# Arabidopsis thaliana KING1 SNF1-related protein kinase regulatory subunit gamma-1 [Q8LBB2]

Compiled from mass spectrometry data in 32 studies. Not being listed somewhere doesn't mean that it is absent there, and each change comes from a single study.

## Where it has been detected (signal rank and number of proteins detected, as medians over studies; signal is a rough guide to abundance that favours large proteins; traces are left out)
root — no. 880 of 5700 (6 studies, 230 to 1900)
leaf epidermis — no. 1200 of 3700 (1 study)
seed — no. 1900 of 7800 (1 study)
leaf epidermis (Arabidopsis thaliana with Fusarium graminearum) — no. 1400 of 3600 (1 study)
shoot — no. 1700 of 5200 (4 studies, 740 to 3100)
seedling — no. 1800 of 5000 (9 studies, middle half 1500 to 1900)
whole plant — no. 1800 of 4800 (4 studies, 1100 to 2500)
cell suspension culture — no. 1900 of 4800 (1 study)
cultured cells — no. 1800 of 3500 (3 studies, 1600 to 1900)
leaf — no. 2400 of 3700 (3 studies, 2100 to 2900)

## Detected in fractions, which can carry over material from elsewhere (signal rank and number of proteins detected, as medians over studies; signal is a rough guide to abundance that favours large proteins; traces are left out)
seed, polysomes — no. 710 of 6400 (1 study)
seed, monosomes — no. 920 of 5900 (1 study)
cell suspension culture, soluble fraction — no. 1700 of 6000 (1 study)

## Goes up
leaves of 28-day-old Arabidopsis thaliana plants | pNHP1 line vs wild type | 2.6× (n=3)
leaves of 28-day-old Arabidopsis thaliana plants | pNHP2 line vs wild type | 2.6× (n=3)
seeds of Arabidopsis thaliana accession Cvi-0 | imbibed (48 h) vs after-ripened seeds, monosomal fraction | 3.4× (n=3)
seeds of Arabidopsis thaliana accession Cvi-0 vs seeds of Arabidopsis thaliana accession Col-0 | Cvi-0 vs Col-0, imbibed seeds, monosomal fraction | 2.3× (n=3)

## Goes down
whole seedlings of Arabidopsis thaliana Col-0 grown 3 days in the dark | 72 h white light vs 0 h (etiolated) | 1.6× (n=3)
whole seedlings of Arabidopsis thaliana Col-0 grown 3 days in the dark | 96 h white light vs 0 h (etiolated) | 2.1× (n=3)
Arabidopsis thaliana Col-0 plants | nitrogen starvation vs control with nitrogen | 1.6× (n=4)
Arabidopsis thaliana plants | nitrogen starvation vs control with nitrogen, in atg5 knockout | 2.5× (n=4)
Arabidopsis thaliana plants | nitrogen starvation vs control with nitrogen, in atg7 knockout | 1.6× (n=4)
Arabidopsis thaliana plants | nitrogen starvation vs control with nitrogen, in atg8 nine-gene mutant | 1.6× (n=4)

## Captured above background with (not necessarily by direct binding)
click-enriched newly synthesized proteins from Arabidopsis thaliana seedlings | AHA-labelled click enrichment vs no-AHA control | 2.1× (n=4)

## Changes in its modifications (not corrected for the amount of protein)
S19 phosphorylation (Q8LBB2): Arabidopsis thaliana suspension cell cultures | phosphate vs phosphate-starved | 4.7× lower (n=4)